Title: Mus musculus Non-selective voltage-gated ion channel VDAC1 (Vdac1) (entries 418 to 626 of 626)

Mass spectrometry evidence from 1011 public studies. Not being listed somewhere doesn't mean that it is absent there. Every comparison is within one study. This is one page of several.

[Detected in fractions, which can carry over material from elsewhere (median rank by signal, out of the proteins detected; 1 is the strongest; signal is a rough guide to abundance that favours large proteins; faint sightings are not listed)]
* brain, mitochondrial-derived vesicles [rank 19 of 330 (1 study)]
* heart, mitochondria [rank 32 of 890 (15 studies, middle half 25 to 50)]
* cerebral cortex, synaptoneurosomes [rank 80 of 5500 (2 studies, 41 to 120)]
* spinal cord, insoluble fraction [rank 68 of 3800 (1 study)]
* skeletal muscle, soluble fraction [rank 62 of 3100 (1 study)]
* kidney, mitochondria [rank 39 of 1100 (2 studies, 16 to 62)]
* lung, integral membranes [rank 56 of 2200 (1 study)]
* striatum, crude synaptosomes [rank 37 of 830 (1 study)]
* skeletal muscle, myofibrillar fraction [rank 43 of 1100 (1 study)]
* striatum, extracellular vesicles [rank 38 of 790 (1 study)]
* primary hepatocytes, insoluble fraction [rank 67 of 2200 (1 study)]
* cerebral cortex, cytosol [rank 130 of 8200 (1 study)]
* cerebral cortex, synaptic fraction [rank 61 of 1700 (1 study)]
* testis, extracellular vesicles [rank 35 of 500 (1 study)]
* brain, myelin [rank 40 of 640 (5 studies, 28 to 73)]
* brain, extracellular vesicles [rank 69 of 1700 (4 studies, 12 to 120)]
* brown adipocytes, mitochondria [rank 97 of 3200 (1 study)]
* dental epithelium, nucleus [rank 77 of 2000 (1 study)]
* lung, insoluble fraction [rank 87 of 2000 (1 study)]
* E0771 LM2 cells, plasma membrane [rank 110 of 3300 (1 study)]
* splenic dendritic cells, intracellular compartment [rank 76 of 1500 (1 study)]
* cortical neurons, membranes [rank 91 of 1900 (1 study)]
* hippocampus, FACS-sorted mossy fiber synaptosomes [rank 100 of 2400 (1 study)]
* pancreas, soluble fraction [rank 140 of 4000 (1 study)]
* hepatic stellate cells, membranes [rank 130 of 3900 (1 study)]
* bone marrow, membranes [rank 200 of 8500 (1 study)]
* liver, membranes [rank 130 of 3500 (1 study)]
* neocortex, polysomes [rank 100 of 2000 (1 study)]
* embryonic fibroblasts, membranes [rank 140 of 3700 (1 study)]
* 4T1 cells, big extracellular vesicles [rank 58 of 620 (1 study)]
* skeletal muscle, insoluble fraction [rank 110 of 1800 (1 study)]
* brown adipose tissue, mitochondria [rank 87 of 1100 (7 studies, 54 to 170)]
* sciatic nerve, myelin [rank 86 of 1000 (1 study)]
* stem cells, chromatin [rank 180 of 4300 (1 study)]
* liver, mitochondria [rank 110 of 1600 (9 studies, middle half 99 to 160)]
* small intestinal epithelial cells, membranes [rank 230 of 6400 (1 study)]
* Neuro-2a cells, soluble fraction [rank 100 of 1300 (1 study)]
* heart left ventricle, soluble fraction [rank 180 of 3800 (1 study)]
* RAW264.7 cells, phagosomes [rank 150 of 2800 (1 study)]
* induced regulatory T cells, cell surface [rank 160 of 2400 (1 study)]
* triceps brachii muscle, soluble fraction [rank 87 of 720 (1 study)]
* retina outer nuclear layer, outer nuclear layer [rank 190 of 3200 (1 study)]
* brain, peptide fraction (molecular weight cut-off filtrate) [rank 84 of 630 (1 study)]
* neocortex, 80S ribosomes [rank 160 of 2200 (1 study)]
* cortical neuron soma, soma [rank 280 of 5800 (1 study)]
* kidney, nuclear extract [rank 310 of 7200 (1 study)]
* triceps brachii muscle, myofibrillar fraction [rank 79 of 460 (1 study)]
* liver, cytoplasm [rank 310 of 6600 (1 study)]
* skeletal muscle, cytosol [rank 150 of 1500 (1 study)]
* placenta, extracellular vesicles [rank 140 of 1200 (1 study)]
* splenic dendritic cells, plasma membrane [rank 140 of 1400 (1 study)]
* iKras PDAC cells, OOPS organic phase [rank 200 of 2600 (1 study)]
* dental epithelium, cytoplasm [rank 110 of 790 (1 study)]
* mesothelial cells, membranes [rank 310 of 6000 (1 study)]
* tail tendon, soluble fraction [rank 210 of 2600 (1 study)]
* Neuro-2a cells, insoluble fraction [rank 120 of 800 (1 study)]
* bone marrow-derived macrophages, phagosomes [rank 200 of 2100 (1 study)]
* gonadal white adipocytes, culture medium [rank 370 of 6900 (1 study)]
* cortical neuron neurites, neurites [rank 300 of 4500 (1 study)]
* embryonic fibroblasts, chromatin gradient fraction 4 [rank 210 of 1900 (1 study)]
* primary myoblasts, cytoplasm [rank 310 of 3800 (1 study)]
* hippocampus, cytosol [rank 450 of 7800 (1 study)]
* embryonic stem cells, cell surface [rank 170 of 1000 (1 study)]
* lung, extracellular vesicles [rank 280 of 2600 (1 study)]
* brain, pericentric heterochromatin [rank 300 of 2800 (1 study)]
* embryonic fibroblasts, chromatin gradient fraction 3 [rank 180 of 990 (1 study)]
* embryonic stem cells, acid-extracted histones [rank 210 of 1200 (1 study)]
* 4T1 cells, microvesicles [rank 130 of 460 (1 study)]
* pancreas, extracellular matrix-enriched fraction [rank 210 of 1200 (1 study)]
* embryonic fibroblasts, chromatin gradient fraction 2 [rank 270 of 1900 (1 study)]
* embryonic stem cells, mitotic chromosomes [rank 360 of 3100 (1 study)]
* prostate dorsolateral lobe, extracellular matrix [rank 230 of 1200 (1 study)]
* embryonic stem cells, ribosome pellet [rank 180 of 730 (1 study)]
* brain, nucleus [rank 370 of 3100 (1 study)]
* liver, nuclear extract [rank 560 of 6500 (1 study)]
* lung, nuclear extract [rank 610 of 7400 (1 study)]
* T-cell blasts, exosomes [rank 480 of 3500 (1 study)]
* macrophages, ribosomes [rank 310 of 1400 (1 study)]
* embryonic stem cells, cytosol [rank 480 of 3300 (1 study)]
* B16-F10 cells, extracellular vesicles [rank 360 of 1500 (1 study)]
* adipocytes, extracellular vesicles [rank 390 of 1800 (1 study)]
* T-cell blasts, T-cell immunological synaptosomes [rank 540 of 3300 (1 study)]
* iKras PDAC cells, RNA-bound proteins (OOPS interface) [rank 440 of 2200 (1 study)]
* embryonic stem cells, nuclear extract [rank 560 of 3200 (2 studies, 440 to 670)]
* tail tendon, high salt/SDS extract [rank 330 of 1100 (1 study)]
* bone marrow-derived dendritic cells, phagosomes [rank 470 of 2300 (1 study)]
* B16-F1 cells, extracellular vesicles [rank 400 of 1500 (1 study)]
* liver, pericentric heterochromatin [rank 530 of 2100 (1 study)]
* J774 macrophages, light membranes [rank 670 of 3100 (1 study)]
* embryonic stem cells, nucleus [rank 840 of 4200 (3 studies, 110 to 890)]
* liver, nucleus [rank 690 of 2800 (1 study)]
* small intestinal epithelial cells, cytosol [rank 1200 of 4900 (1 study)]
* pluripotent stem cells, chromatin [rank 1300 of 5600 (1 study)]
* MH-S cells, extracellular vesicles [rank 1100 of 4300 (1 study)]
* C2C12 cells, cytoplasm [rank 1500 of 6900 (1 study)]
* epiblast stem cells, chromatin [rank 1100 of 4000 (1 study)]
* brain endothelial cells, extracellular vesicles [rank 1300 of 4900 (1 study)]

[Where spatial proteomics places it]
* mitochondrion [liver, E14TG2a cells, RAW264.7 cells]

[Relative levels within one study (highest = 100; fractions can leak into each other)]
* heart mitochondria 100, kidney mitochondria 100, liver mitochondria 32, brown adipose tissue mitochondria 31
* blastocyst 100, morula 40, 2-cell embryo 29, 4-cell embryo 25, down to 1-cell embryo 17
* right ventricle 100, left ventricle 65, left atrium 47, right atrium 42
* podocytes 100, mesangial cells 67, glomerular endothelial cells 31
* kidney 100, brain 89, liver 30
* intestinal smooth muscle 100, intestinal crypt (Paneth cell-enriched) 47, intestinal villus 40
* kidney 100, lung 29, thymus 11, spleen 6
* blastocyst 100, morula 45, 8-cell embryo 39, 4-cell embryo 29, down to late 1-cell embryo 25
* brain pericentric heterochromatin 100, brain nucleus 80, liver pericentric heterochromatin 31, liver nucleus 26
* skeletal muscle 100, muscle-tendon junction 84, tendon 33
* kidney 100, brain 99, liver 36
* heart 100, skeletal muscle 79, brain 52, stomach 34, down to small intestine 6
* dorsal spinal cord 100, dorsal root ganglion 47, paw skin 38, sciatic nerve 38
* fractions of 4T1 cells: motile vesicles 100, blebbisomes 58, 2800 g pellet 49, large extracellular vesicles 10, down to small extracellular vesicles 1

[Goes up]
* blastocysts from C57BL/6J female x PWK/PhJ male mice, cultured in vitro from 8-cell embryos vs full-grown oocytes of C57BL/6J female mice; blastocyst vs full-grown oocyte: 4.6x (n=2)
* brain of C57BL/6J mice; 4 weeks vs 1 week of age: 2.5x (n=9)
* decellularized extracellular matrix of colon from mice; DSS colitis day 80 vs healthy: 2.1x (n=5)
* mouse embryonic fibroblasts and early iPSC colonies during reprogramming with Yamanaka factors; CYLD-deficient vs wild-type, day 3 of reprogramming: 1.6x (n=3)
* chromatin purified by SPACE from 46C mouse embryonic stem cells; 2i + LIF medium vs serum + LIF medium: 1.8x (n=2)
* hearts of C57BL/6J mice; Ant1 knockout vs wild type: 1.5x (n=3)
* mouse HL-1 cardiomyocyte cells; hypoxia (10% O2) 24 h vs normoxia: 1.5x (n=3)
* neutrophils differentiated from mouse Hoxb8 cells for 4 days vs mouse Hoxb8 cell-derived progenitors, before differentiation; day 4 neutrophils vs day 0 progenitors, control cells: 1.8x (n=3)
* kidney of C57BL/6J mice; 4 weeks vs 1 week of age: 2.4x (n=10)
* liver of male C57BL/6 mice; NPLC0393 vs no NPLC0393, both with CCl4: 1.3x (n=3)
* ultrapure mitochondria isolated from liver of adult male C57BL/6N mice on a chow diet; IMT vs vehicle, both on a chow diet: 1.6x (n=3)
* liver of mice; liver-specific Lonp1 knockout vs wild type: 1.8x (n=3)
* mouse embryonic fibroblast (MEF) cells; osmotic stress (sucrose 450 mosm/L, 24 h) vs control medium, both mock transfected: 1.6x (n=5)
* oocyte-like cells (mini-oocytes) induced in culture from mouse embryonic stem cells vs fully grown oocytes collected from ovaries of mice; 4F mini-oocytes (day 21) vs in vivo fully grown oocytes: 1.6x (n=3)
* oocyte-like cells (mini-oocytes) induced in culture from mouse embryonic stem cells vs fully grown oocytes collected from ovaries of mice; 8F mini-oocytes (day 21) vs in vivo fully grown oocytes: 2.7x (n=3)
* primary hepatocytes isolated from liver of adult male C57BL/6NTac mice and 2D-cultured vs liver of adult male C57BL/6NTac mice; 24 h 2D culture of primary hepatocytes vs whole liver: 2.3x (n=8)
* subcutaneous white adipose tissue of male C57BL/6J mice; cold (5 °C) vs thermoneutral (30 °C), 3 weeks: 2.1x (n=5)
* laser-capture microdissected tail tendon bundles of C57BL/6 mouse embryos; embryonic day 14.5 vs embryonic day 12.5: 2.3x (n=3)
* testis of 11-month-old male mice; human aromatase overexpression (AROM+) vs wild type: 2.1x (n=3)
* testes of adult mice; Mov10l1 conditional knockout vs littermate control: 1.5x (n=5)
* testis of six-week-old male C57 mice; NHWD870 (4 mg/kg, 3 weeks) vs untreated: 1.6x (n=3)

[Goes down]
* conditioned medium of lethally irradiated mouse 3T3-J2 fibroblast feeder cells; low-quality vs standard-quality feeder layer, medium at 6 h: 27x (n=3)
* conditioned medium of lethally irradiated mouse 3T3-J2 fibroblast feeder cells; low-quality vs standard-quality feeder layer, medium at 16 h: 10x (n=3)
* splenic CD23+ B cells from mice, purified and stimulated in vitro; TLR9 ligand added vs none, in wild-type B cells stimulated with anti-IgM and anti-CD40: 1.3x (n=4)
* splenic CD23+ B cells from mice, purified and stimulated in vitro; TLR9 ligand added vs none, in Rock1 knockout B cells stimulated with anti-IgM and anti-CD40: 1.5x (n=4)
* single pre-implantation mouse embryos; CPT1 inhibitor vs none, both under mTOR inhibitor for 5 days: 1.5x (n=4)
* decellularized extracellular matrix of colon from mice; DSS colitis day 10 vs healthy: 1.6x (n=5)
* EpCAM+ colonic epithelial cells sorted from distal colon of C57BL/6 mice; wild-type C. rodentium-attached cells (6 dpi) vs uninfected: 1.6x (n=3)
* EpCAM+ colonic epithelial cells sorted from distal colon of C57BL/6 mice; CRM12 C. rodentium-attached cells (6 dpi) vs uninfected: 1.4x (n=3)
* in vitro activated cytotoxic T lymphocytes from mouse, maintained in IL-2; Usp30 knockout vs wild type, IL-2 maintained: 1.9x (n=4)
* in vitro activated cytotoxic T lymphocytes from mouse, maintained in IL-2; Usp30 knockout vs wild type, both restimulated with anti-CD3 for 4.5 h: 2x (n=4)
* in vitro activated cytotoxic T lymphocytes from mouse, maintained in IL-2; Usp30 knockout vs wild type, both restimulated with anti-CD3 for 4.5 h plus cycloheximide: 2.1x (n=4)
* mouse E14Tg2a embryonic stem cells; serum/LIF steady state vs 2iL ground state: 1.5x (n=3)
* mouse E14Tg2a embryonic stem cells; 2iL to serum/LIF for 7 days vs 2iL: 1.7x (n=3)
* mouse embryonic stem cell lines cultured in 2i medium without feeders; NOD vs B6 strain background: 1.3x (n=9)
* ribosome-associated proteins enriched by RAPIDASH from mouse E14 embryonic stem cells vs ribosome-containing sucrose cushion pellet from mouse E14 embryonic stem cells; RAPIDASH eluate vs sucrose cushion pellet: 2.2x (n=3)
* epiblast-like cells differentiated for 48 h from mouse J1 embryonic stem cells vs naive mouse J1 embryonic stem cells cultured in 2i/LIF; epiblast-like cells (48 h differentiation) vs naive embryonic stem cells, both wild type: 1.7x (n=3)
* mouse EPP2 pancreatic cancer cells with doxycycline-induced Cas9; Elp3 knockout vs control, both DMSO: 1.6x (n=5)
* heart tissue of mice; heterozygous Chchd10 mutant knock-in vs wild type: 1.8x (n=4)
* NP-40 soluble fraction of left ventricles of 14-17 week old mice; Rbm20 P635L knock-in vs wild type: 1.9x (n=6)
* NP-40 soluble fraction of left ventricles of 14-17 week old mice; Rbm20 R636Q knock-in vs wild type: 2.1x (n=6)
* immortalized bone-marrow-derived macrophages from mice; Pam3CSK4 priming then transfected Kdo2-lipid A vs untreated: 2.2x (n=3)
* immortalized bone-marrow-derived macrophages from mice; Pam3CSK4 priming then transfected lipid IVa vs untreated: 1.9x (n=3)
* intestinal epithelial cells isolated from the colon of mice; wild-type Citrobacter rodentium infection vs uninfected: 1.4x (n=2)
* kidney of adult mice; unilateral ureteral obstruction vs sham operation: 2.8x (n=5)
* SILAC heavy-labelled mouse MIN6 insulinoma cells; lean-mouse adipocyte EVs (ultracentrifugation) vs vehicle: 1.7x (n=4)
* purified monocytic myeloid-derived suppressor cells differentiated ex vivo from bone marrow of C57BL/6 mice vs ex vivo differentiated bone marrow-derived myeloid cells of C57BL/6 mice cultured in B16F0-MCSF conditioned medium; monocytic MDSC vs TAM: 2.3x (n=3)
* mouse NIH-3T3 fibroblasts; valinomycin with oleic acid vs valinomycin alone: 2.1x (n=3)
* right ventricle of mice; Pkp2 conditional knockout vs control: 1.6x (n=5)
* superior mesenteric artery of 14-week-old mice; smooth muscle-specific LRP1 knockout vs wild type: 2.2x (n=4)

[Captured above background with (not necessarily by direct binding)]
* anti-FLAG pull-downs from mouse C2C12 myotubes differentiated for 72 h and transduced with retrovirus; VGLL3-Flag pull-down vs empty vector control, differentiated myotubes: 2.1x (n=3)
* BiCAP GFP-trap pull-downs of FAM134B1-Venus fragment complexes from C2C12 myotubes; doxycycline-induced V2 complementation vs no doxycycline: 2.7x (n=4)
* BiCAP GFP-trap pull-downs of FAM134B1-Venus fragment complexes from C2C12 myotubes; FAM134B1/FAM134B2 complex pull-down vs uninduced control: 2.1x (n=4)
* streptavidin pull-downs of biotinylated proteins from cultured mouse embryonic cortical neurons; Myc-BirA*-TRIM9 deltaRING pull-down vs Myc-BirA* alone: 3.6x (n=2)
* streptavidin pull-downs of biotinylated proteins from cultured mouse embryonic cortical neurons; Myc-BirA*-TRIM67 deltaRING pull-down vs Myc-BirA* alone: 15x (n=2)
* co-immunoprecipitates from cultured mouse hippocampal neurons (DIV 20); alpha-adducin pull-down vs control IgG: quantified only in adducin bait (n=2)
* TurboID streptavidin pull-downs from mouse embryonic fibroblast cells; TurboID pull-down vs general negative control: 2.1x (n=5)
* anti-FLAG pull-downs from hippocampus of P150 mice; PSD95-FLAG pull-down vs no-FLAG control: 9x (n=3)
* streptavidin pull-downs of mitochondrial proximity-labeled proteins from dissociated kidney cells of healthy C57BL/6 mice; photocatalyst CAT-S labeling vs no-catalyst control: 4x (n=3)
* streptavidin pull-downs with biotinylated RNA oligonucleotides from lysate of mouse NSC-34 cells; Biotin-pd7SK pull-down vs scrambled Biotin-scr control: 3.9x (n=3)
* sciatic nerve axoplasm of mice, pulled down with biotinylated RNA; B2 SINE 5' fragment RNA pull-down vs biotin-only pull-down: 3.2x (n=3)
* anti-FLAG pull-downs from testis of adult mice; FLAG knock-in pull-down vs control pull-down: quantified only in FLAG knock-in (n=2)

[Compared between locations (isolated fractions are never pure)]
* extracellular vesicles from mouse 4T1 breast cancer cells; MoVes vs small EVs: 260x higher (n=3)
* extracellular vesicles from mouse 4T1 breast cancer cells; MoVes vs large EVs: 8.7x higher (n=3)
* Salmonella-infected cecal mucosa of adult C57BL/6 mice, laser-capture microdissected, day 3 after infection; FnBPA5-positive vs FnBPA5-negative regions: 2.9x lower (n=4)
* Mus musculus; GFP-positive interneurons vs GFP-negative cells, both sham: 2.1x lower (n=6)
* Mus musculus; dorsal spinal cord vs dorsal root ganglia: 2.1x higher (n=6)
* FACS-sorted cells from mouse embryonic stem cell-derived gastruloids; BFP-positive vs reporter-negative cells: 1.6x higher (n=3)
* Mus musculus mitochondria; heart vs brown adipose tissue: 3.5x higher (n=5)
* Mus musculus mitochondria; heart vs skeletal muscle mitochondria, fed: 3.4x lower (n=5)
* laser-capture microdissected regions of mouse small intestine; crypt region (Paneth cell-enriched) vs smooth muscle: 2x lower (n=3)
* Mus musculus mitochondria; kidney vs liver: 2.8x higher (n=5)
* Mus musculus nuclear extract; kidney vs liver, ZT4: 1.8x higher (n=3)
* Mus musculus nuclear extract; kidney vs liver, ZT7: 5.6x higher (n=3)
* Mus musculus nuclear extract; kidney vs liver, ZT10: 3x higher (n=3)
* Mus musculus; abscess vs cortex, 4 days post infection: 3.8x lower (n=3)
* Mus musculus mitochondria; liver vs heart: 3.2x lower (n=5)
* Mus musculus; liver vs kidney: 1.8x lower (n=4)
* Mus musculus; liver vs brain: 2.9x lower (n=2)
* Mus musculus; liver vs brain: 2.7x lower (n=2)
* Mus musculus; lung vs kidney: 3.8x lower (n=3)
* Mus musculus membranes; lung vs liver: 1.6x lower (n=3)
* Mus musculus nuclear extract; lung vs liver, ZT7: 2.7x higher (n=3)
* Mus musculus; mesangial cells vs endothelial cells: 2.1x higher (n=5)
* mouse neural stem cells; nucleus vs whole cell input: 2x lower (n=4)
* Mus musculus; podocytes vs endothelial cells: 3.2x higher (n=5)
* Mus musculus; outer nuclear layer vs photoreceptor segments, in control mice: 5.5x lower (n=6)
* heart tissue of mice; right atrium vs right ventricle: 2.3x lower (n=3)
* Mus musculus; epithelial cell-enriched fraction vs whole jejunum tissue: 1.7x higher (n=9)
* Mus musculus T-cell blasts; TIS vs parental cell lysate: 2.1x lower (n=3)
* Mus musculus T-cell blasts; exosomes vs parental cell lysate: 5.4x lower (n=3)
* soleus muscle of mice, dissected into parts; tendon vs central muscle: 3x lower (n=4)
* soleus muscle of mice, dissected into parts; tendon vs muscle-tendon junction: 2.6x lower (n=4)
* Mus musculus; thymus vs spleen: 1.7x higher (n=3)

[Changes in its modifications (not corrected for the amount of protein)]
* S117 phosphorylation (Q60932): mouse Ba/F3 pro-B cells expressing JAK2; JAK2 V617F vs wild-type JAK2, both untreated: 1.6x higher (n=4)
* S117 phosphorylation (Q60932): mouse Ba/F3 cells expressing FLT3-ITD with the insertion in the juxtamembrane domain; quizartinib (24 h) vs untreated: 2.1x higher (n=4)
* S117 phosphorylation (Q60932): quiescent primary lung fibroblasts from mice, grown to confluence in culture; 32 °C vs 37 °C, both in 350 mOsm/l medium: 1.4x lower (n=2)